## Gemin4 (Gem (nuclear organelle) associated protein 4) in Rattus norvegicus [F1LWL5]

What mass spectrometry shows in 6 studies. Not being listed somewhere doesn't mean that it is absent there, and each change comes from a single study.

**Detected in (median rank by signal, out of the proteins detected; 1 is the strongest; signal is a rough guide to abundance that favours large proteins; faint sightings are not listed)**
* spermatids: #890 of 4200 (1 study)
* spermatocytes: #1100 of 4300 (1 study)
* Sertoli cells: #1500 of 4400 (1 study)
* heart primordium: #2200 of 7200 (1 study)
* R28 cells: #1800 of 4200 (1 study)
* primitive heart tube: #3400 of 7100 (1 study)
* INS-1E cells: #4500 of 10000 (1 study)
* heart: #4700 of 6700 (1 study)

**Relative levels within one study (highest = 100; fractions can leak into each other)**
* fractions of INS-1E cells: nucleus 100, membranes 89, whole 50, cytoplasm 30

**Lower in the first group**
* 7-day myotubes vs undifferentiated myoblasts [membrane-enriched fraction of rat L6 myoblast cell line differentiated into myotubes]: 1.4x (n=3)

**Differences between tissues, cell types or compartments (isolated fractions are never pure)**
* cytoplasm vs total lysate [Rattus norvegicus INS-1E cells]: 2.2x lower (n=3)
* nucleus vs total lysate [Rattus norvegicus INS-1E cells]: 1.9x higher (n=3)